btuR, Corrinoid adenosyltransferase in Escherichia coli

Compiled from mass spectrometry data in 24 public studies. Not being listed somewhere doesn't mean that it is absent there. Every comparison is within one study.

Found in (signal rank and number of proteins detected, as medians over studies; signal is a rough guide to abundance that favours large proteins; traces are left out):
• biofilm | no. 880 of 2400 (1 study)
• cultured cells (Escherichia coli with Piromyces finnis) | no. 960 of 1600 (1 study)
• cultured cells | no. 1200 of 2000 (18 studies, middle half 1000 to 1400)
• cultured cells (Escherichia coli with Escherichia virus T7) | no. 1700 of 2700 (1 study)
• cultured cells (Escherichia coli with Escherichia phage hildybeyeler) | no. 1600 of 2400 (1 study)

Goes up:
• periplasmic hGH production (OmpA signal peptide) vs empty vector [Escherichia coli W3110 Δrha cells carrying a rhamnose-inducible expression vector, grown in LB]: 1.8-fold (n=3)
• 90 min outgrowth vs stationary phase (0 min) [Escherichia coli K-12 cells growing in LB]: 4.5-fold (n=2)
• nitroxoline-resistant mutant M10 vs wild type [Escherichia coli ATCC 25922 grown to early stationary phase in Mueller-Hinton broth]: 1.5-fold (n=4)

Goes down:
• norvaline added vs no addition, editing-deficient IleRS with clpB deletion [Escherichia coli K-12 cells]: 1.6-fold (n=4)
• 5x rnpA49 amplification vs rnpA49 parent, both at 30 C [Escherichia coli K-12 MG1655 cultures]: 1.4-fold (n=2)